Title: 5568292 – Oxoglutarate dehydrogenase (succinyl-transferring) in Aedes aegypti

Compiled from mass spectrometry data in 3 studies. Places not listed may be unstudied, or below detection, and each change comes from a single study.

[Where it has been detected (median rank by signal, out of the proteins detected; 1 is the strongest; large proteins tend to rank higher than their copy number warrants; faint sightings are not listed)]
- testis (Aedes aegypti with Wolbachia pipientis); #56 of 2400 (1 study)
- Aag-2 cells (Aedes aegypti with Chikungunya virus); #97 of 1300 (1 study)
- Aag-2 cells; #120 of 1400 (1 study)
- larva; #250 of 860 (1 study)
- embryo (Aedes aegypti with Wolbachia pipientis); #300 of 1000 (1 study)
- adult female; #210 of 450 (1 study)

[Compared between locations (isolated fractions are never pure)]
- Aedes aegypti; early embryo vs testis: 3-fold lower (n=3)